VIT_06s0004g05730 (Uncharacterized protein) in Vitis vinifera

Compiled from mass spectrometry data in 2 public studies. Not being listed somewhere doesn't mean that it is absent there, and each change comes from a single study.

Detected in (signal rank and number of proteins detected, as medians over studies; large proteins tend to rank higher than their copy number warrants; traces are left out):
leaf petiole (Vitis vinifera with Grapevine red blotch virus) | rank 1600 of 4000 (1 study)
leaf (Vitis vinifera with Grapevine red blotch virus) | rank 1600 of 2400 (1 study)
leaf petiole | rank 2100 of 3900 (1 study)
young leaf | rank 1600 of 2400 (1 study)

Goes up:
veraison vs pre-veraison, in berry mesocarp of Niagara Rosada grapevine: 2.5× (n=3)
post-veraison vs pre-veraison, in berry mesocarp of Niagara Rosada grapevine: 11× (n=3)
post-veraison vs veraison, in berry mesocarp of Niagara Rosada grapevine: 4.1× (n=3)